== Serum amino acids and amines in Apc Min/+ mice fed nitrite-cured frankfurter versus nitrite-free sausage ==

Female Apc Min/+ mice, which develop intestinal tumours because of an Apc mutation, were fed for 8 weeks chow containing 15% of either a nitrite-cured pork frankfurter or a pork sausage made without nitrite. Sodium nitrite is a curing salt suspected of promoting colorectal cancer. Fasting serum from the end of the feeding period was compared with a targeted amino acid and biogenic amine panel.

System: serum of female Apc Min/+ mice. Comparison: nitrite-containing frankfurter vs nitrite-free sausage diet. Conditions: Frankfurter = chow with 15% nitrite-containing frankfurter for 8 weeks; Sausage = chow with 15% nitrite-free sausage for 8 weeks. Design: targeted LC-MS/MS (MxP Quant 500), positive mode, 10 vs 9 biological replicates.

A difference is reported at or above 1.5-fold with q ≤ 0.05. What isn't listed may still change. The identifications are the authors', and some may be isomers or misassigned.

Of 55 compounds compared, 3 were higher and none lower in “Frankfurter” than in “Sausage”.

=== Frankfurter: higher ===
- TMAO [1.8×, 9/10 agree]
- Homoarginine [1.7×, 10/10 agree]
- Kynurenine [1.6×, 10/10 agree]

TMAO, made by gut bacteria and the liver from dietary choline and carnitine, is higher with frankfurter. The two sausages may differ in more than nitrite, such as recipe and processing.